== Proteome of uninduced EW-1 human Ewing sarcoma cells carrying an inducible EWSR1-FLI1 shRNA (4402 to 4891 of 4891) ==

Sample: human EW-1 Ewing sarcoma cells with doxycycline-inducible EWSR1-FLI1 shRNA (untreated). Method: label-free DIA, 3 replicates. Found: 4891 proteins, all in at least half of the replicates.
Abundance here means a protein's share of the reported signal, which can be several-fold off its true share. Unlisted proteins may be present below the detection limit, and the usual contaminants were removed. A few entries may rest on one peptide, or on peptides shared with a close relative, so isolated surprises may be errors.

symbol,share (ppm)
TGS1,4.4
POTEJ,4.4
COL18A1,4.4
SALL2,4.4
SIRT6,4.4
COX15,4.4
TMEM168,4.4
ZCCHC17,4.4
YIPF6,4.4
BUD13,4.4
MIEN1,4.4
STK38,4.3
WASHC2C,4.3
TACC1,4.3
THAP11,4.3
SLC7A6,4.3
SYNGR1,4.3
CETN2,4.3
SHCBP1,4.3
PACSIN3,4.3
ABAT,4.3
SNIP1,4.2
ORC1,4.2
ARHGEF15,4.2
CADM4,4.2
SNF8,4.2
VPS35L,4.2
SLC1A4,4.2
DKK1,4.2
PRUNE1,4.2
MIB2,4.2
LTBR,4.2
YIPF4,4.2
NKAP,4.2
CLTB,4.1
PAXIP1,4.1
NSMAF,4.1
KTI12,4.1
GPATCH11,4.1
LEG1,4.1
PTRHD1,4.1
UNC119,4.1
TYSND1,4
NT5DC2,4
RPAP1,4
GAP43,4
ARHGEF10,4
FGD1,3.9
EHD3,3.9
C8orf82,3.9
CCDC8,3.9
ASXL2,3.9
ACOT1,3.9
ECE1,3.9
IVNS1ABP,3.9
SLC39A7,3.9
PMS1,3.9
SOD2,3.9
CBX2,3.9
RRAS2,3.8
CAAP1,3.8
RMND1,3.8
MTSS1,3.8
IL16,3.8
MAEA,3.8
PIK3C2B,3.8
ZNF384,3.8
FAT1,3.8
CLASRP,3.8
KPTN,3.8
BCL7C,3.7
ZFAND5,3.7
MOB2,3.7
ANKMY2,3.7
CEP41,3.7
FNDC3B,3.7
WASHC3,3.7
PDLIM1,3.7
MRPL33,3.7
DCTN5,3.7
FBRSL1,3.6
TOR1B,3.6
FBXW2,3.6
MKRN2,3.6
PHKB,3.6
NME2P1,3.6
KDM6A,3.6
MRPL57,3.6
SDE2,3.6
BRD7,3.6
SCRN3,3.6
NFXL1,3.6
ATP5IF1,3.5
CHCHD2,3.5
ISCA1,3.5
CD58,3.5
NDUFC2,3.5
NOL3,3.5
KRAS,3.5
GLRX,3.5
NSD3,3.5
GARIN4,3.5
GEMIN8,3.4
NACA4P,3.4
SHANK2,3.4
PTCD1,3.4
EVC,3.4
NAALAD2,3.4
UBE2L6,3.4
THOC7,3.4
TMEM179B,3.3
ABL1,3.3
VPS37B,3.3
HMGXB4,3.3
CAMK2G,3.3
CHEK1,3.3
CORO1A,3.3
PTP4A2,3.3
ATG4C,3.3
FYCO1,3.3
ADAP2,3.3
GAB1,3.3
FHIP2A,3.3
FAM8A1,3.3
STON1,3.3
RNF214,3.3
HECTD4,3.3
MED12,3.2
TRMT11,3.2
NPAS2,3.2
SFXN4,3.2
ANKRD28,3.2
GATM,3.2
ACTG1,3.2
HSD17B7,3.2
SUMO2,3.2
INO80,3.1
SLC35B1,3.1
REEP3,3.1
KIN,3.1
MTSS2,3.1
ICMT,3.1
RRP36,3.1
DGKB,3.1
LSM8,3.1
GNAS,3
CRIPT,3
CGNL1,3
OSBPL11,3
PLOD2,3
SNRPG,3
MEX3A,3
ARG2,3
TEX264,3
SCUBE3,2.9
SYT15,2.9
ACYP1,2.9
MTCL2,2.9
GLTP,2.9
EPHB1,2.9
DNAJC1,2.9
CDK3,2.9
RAB4A,2.8
CAMK4,2.8
STEEP1,2.8
COX20,2.8
ABI2,2.8
YIF1A,2.8
ATXN3,2.8
PODXL,2.8
PTPN7,2.8
ZGPAT,2.8
NUBPL,2.8
TTI2,2.8
SARM1,2.8
NANP,2.8
CCNDBP1,2.8
ACOT8,2.7
ERCC5,2.7
RAB11A,2.7
POLE4,2.7
TIMMDC1,2.7
TTYH3,2.7
SLC23A2,2.7
PRCC,2.7
ZIC2,2.6
PNMA2,2.6
BET1L,2.6
ALOX5,2.6
TBCEL,2.6
RAB3A,2.6
TNFAIP8,2.6
ZNF516,2.6
AKT1,2.6
WASHC2A,2.6
AGO1,2.6
IMPACT,2.6
RBFOX2,2.6
MT-ND6,2.5
ARK2N,2.5
THSD4,2.5
USP22,2.5
PRMT7,2.5
GTF2H4,2.5
NFIX,2.5
TSEN34,2.5
LEPROTL1,2.5
MBD2,2.4
ALG8,2.4
SEPTIN4,2.4
BCL2L1,2.4
PJA2,2.4
CASP1,2.4
GTF2IRD1,2.4
MGAM2,2.4
TMEM164,2.3
KCTD10,2.3
NRF1,2.3
CALCRL,2.3
NCAM2,2.3
ZNF706,2.3
TPM2,2.3
HEATR6,2.3
AGPAT3,2.3
POM121C,2.3
CASP6,2.3
ERCC4,2.2
EPHB4,2.2
DPY30,2.2
OARD1,2.2
PLXNA1,2.2
TAF4,2.2
BACE2,2.2
ACAD10,2.2
TIPIN,2.2
RNF139,2.2
SPECC1,2.2
MYL6B,2.2
STARD7,2.2
GTF2A2,2.1
SYVN1,2.1
DOLK,2.1
PKP2,2.1
TXNDC15,2.1
WDR13,2.1
POLG2,2.1
KCNB1,2.1
DTL,2.1
PHYKPL,2.1
STARD9,2.1
PHPT1,2.1
TSPAN3,2
GPR180,2
AFF4,2
NEFL,2
ATP2B3,2
MKLN1,2
RFT1,2
ZWILCH,2
ATF7,2
TNFRSF10A,2
PEDS1,1.9
PET100,1.9
TIMM23B,1.9
TAOK2,1.9
NAA40,1.9
RRAGA,1.9
PTGR3,1.9
TINF2,1.9
GINS3,1.9
MFSD10,1.9
WWOX,1.9
NR2C2AP,1.9
AP3S2,1.9
MAU2,1.9
KLF16,1.9
ARF3,1.8
PLXDC1,1.8
REPIN1,1.8
TMEM131,1.8
GDPD1,1.8
RRM2B,1.8
CRELD2,1.8
POU2F1,1.8
GABARAP,1.8
FOXK2,1.8
F2R,1.8
PXMP2,1.8
EPN2,1.8
GLCCI1,1.8
MYO3A,1.7
PPP1R2,1.7
CTU1,1.7
TDRD3,1.7
HSD3B1,1.7
ZNF197,1.7
MLST8,1.7
DMAC2L,1.7
GCSH,1.7
BCHE,1.7
TCEAL4,1.7
EML2,1.7
MAZ,1.7
DNAJC30,1.7
MADD,1.7
TBC1D17,1.7
NR2F2,1.7
PANK2,1.6
MSRA,1.6
FMC1,1.6
PCYOX1L,1.6
MT-CO3,1.6
FHL1,1.6
WIPI2,1.6
SMAD1,1.6
SLC39A10,1.6
CYBC1,1.6
GOLGA7,1.6
ZMIZ2,1.5
RAD1,1.5
RNASEH2C,1.5
MYO19,1.5
UQCC6,1.5
MTFR2,1.5
TOP3A,1.5
MTG2,1.5
CDKN2AIPNL,1.5
CIZ1,1.5
RILPL1,1.5
PHC3,1.5
AIF1L,1.5
NAV1,1.5
B4GALT7,1.5
GAN,1.5
EIF1,1.5
MTERF4,1.5
FAHD2A,1.4
SMAD2,1.4
ZNF592,1.4
EMC10,1.4
ICAM5,1.4
A1CF,1.4
B4GALT5,1.4
OTC,1.4
ETV6,1.4
SRGAP1,1.4
UBE2E3,1.4
MARS2,1.4
CRLF3,1.4
TLK1,1.4
CKS1B,1.4
PI4K2B,1.4
NUDT19,1.4
NOVA2,1.3
TBPL1,1.3
ESS2,1.3
NEMP1,1.3
PPP3CB,1.3
INPP5K,1.3
DHRS4,1.3
SMG5,1.3
NFKBIA,1.3
MAST3,1.2
VMA12,1.2
DUS1L,1.2
ZNF217,1.2
ZC3H8,1.2
GPX1,1.2
SLC44A1,1.2
CCDC117,1.2
RBM23,1.2
FIGNL1,1.2
OIP5,1.1
IQCA1L,1.1
PPP2R2D,1.1
NOS3,1.1
DHRSX,1.1
RNF181,1.1
TIMM23,1.1
CAB39L,1.1
CPQ,1
TMEM259,1
SLBP,1
FHL3,1
ATP11B,1
PTPRG,1
GIMAP8,0.99
TAF7,0.99
TMEM123,0.98
POLR2K,0.97
SAP25,0.96
MAP1LC3A,0.96
DMAC2,0.95
PPP2R5A,0.95
WDR45B,0.94
FSD1,0.92
DBI,0.91
ZBTB8OS,0.9
ZC2HC1A,0.9
GFRA2,0.89
PPM1L,0.88
AP5B1,0.87
ANO10,0.85
BEND3,0.84
CDC37L1,0.84
SNAP29,0.83
NRGN,0.8
ARL5B,0.8
KIAA1143,0.8
FLI1,0.78
BNIP2,0.78
SH3BGRL,0.78
VEZT,0.77
P3H3,0.77
FBXW11,0.76
OSTF1,0.75
NFKB2,0.74
PHF20L1,0.74
FAM118A,0.74
STXBP4,0.73
RAB22A,0.73
WWP2,0.73
VANGL1,0.73
DFFB,0.73
DNAJB14,0.72
PTPN14,0.71
RRAGC,0.7
PRKD3,0.7
MANBAL,0.68
ANGEL2,0.68
KDELR2,0.67
CDK2AP1,0.65
MCL1,0.63
SIRPB1,0.63
TXN2,0.61
LLGL2,0.61
NFIA,0.6
WNT5A,0.6
SRSF8,0.59
RNF170,0.59
AFF1,0.58
CENPT,0.56
RTKN,0.56
FAM169A,0.55
WDR62,0.55
METTL17,0.54
PCGF6,0.51
RNF138,0.5
TMEM50A,0.48
LEPROT,0.48
PRAME,0.48
SRGAP2,0.47
MYH7,0.47
FAM83B,0.46
BAG4,0.45
PRKAB2,0.45
HEMK2,0.45
CCDC85C,0.45
FZD1,0.44
CLN3,0.44
GXYLT1,0.44
HLA-B,0.43
PFN3,0.43
CREBBP,0.42
DHX32,0.42
DSN1,0.42
SKA3,0.41
RBKS,0.41
DAB1,0.41
GIPC2,0.41
ITM2B,0.41
BAP1,0.39
COMMD10,0.39
SPDL1,0.37
PIAS2,0.35
FLVCR1,0.33
PRPF18,0.33
EGFL7,0.31
PGS1,0.29
CASP9,0.29
EAF1,0.25
HACD2,0.22
EHBP1L1,0.22
CYB5R4,0.19
BBS4,0.15
SLC37A3,0.13
MTFR1L,0.11
DAP,0.096
TYROBP,0.08
TFPI2,0.0095